== Bacillus subtilis ypcP (5'-3' exonuclease) ==

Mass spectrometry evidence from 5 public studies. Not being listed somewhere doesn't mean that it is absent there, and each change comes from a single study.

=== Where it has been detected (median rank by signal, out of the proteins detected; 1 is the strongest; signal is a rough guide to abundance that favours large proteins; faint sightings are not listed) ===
cultured cells; rank 1000 of 1700 (4 studies, 280 to 1200)
pellicle biofilm; rank 1300 of 2500 (1 study)

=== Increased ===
ymcA deletion vs wild type, late exponential phase [Bacillus subtilis 168 cells grown in LB]: 1.9x (n=4)

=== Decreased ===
3% ethanol (60 min) vs untreated, in rsbRA/rsbS stop-codon strain [Bacillus subtilis PY79 cells with stop codons in rsbRA and rsbS and deletion of other stressosome components]: quantified only in Stop untreated (n=3)
stressosome component deletion vs wild type, untreated [Bacillus subtilis PY79 cells with clean deletion of rsbRA-rsbS and all other stressosome components vs Bacillus subtilis PY79 wild-type cells]: 1.6x (n=3)
rsbRA and rsbS stop codons with other stressosome component deletions vs wild type, untreated [Bacillus subtilis PY79 cells with stop codons in rsbRA and rsbS and deletion of other stressosome components vs Bacillus subtilis PY79 wild-type cells]: 1.7x (n=3)
30 min at 54 °C vs before heat shock, wild type [Bacillus subtilis cultures grown in LB medium at 37 °C]: 5.3x (n=3)
60 min at 54 °C vs before heat shock, wild type [Bacillus subtilis cultures grown in LB medium at 37 °C]: 7.3x (n=3)
30 min at 54 °C vs before heat shock, ymcA deletion [Bacillus subtilis cultures grown in LB medium at 37 °C]: 3.5x (n=3)
60 min at 54 °C vs before heat shock, ymcA deletion [Bacillus subtilis cultures grown in LB medium at 37 °C]: 8.9x (n=3)
20 h vs 8 h of biofilm growth [pellicle biofilm of Bacillus subtilis NCIB 3610]: 1.7x (n=3)
32 h vs 8 h of biofilm growth [pellicle biofilm of Bacillus subtilis NCIB 3610]: 1.8x (n=3)